HEPH (Hephaestin), Sus scrofa

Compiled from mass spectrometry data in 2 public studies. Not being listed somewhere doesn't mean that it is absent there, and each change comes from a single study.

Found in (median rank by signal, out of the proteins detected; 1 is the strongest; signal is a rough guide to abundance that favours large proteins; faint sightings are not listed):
• duodenum	no. 1300 of 3500 (1 study)
• pituitary gland	no. 1800 of 6400 (1 study)
• stomach pylorus	no. 1800 of 3000 (1 study)
• ileum	no. 1900 of 3300 (1 study)
• jejunum	no. 2200 of 3500 (1 study)
• proximal colon	no. 2400 of 3500 (1 study)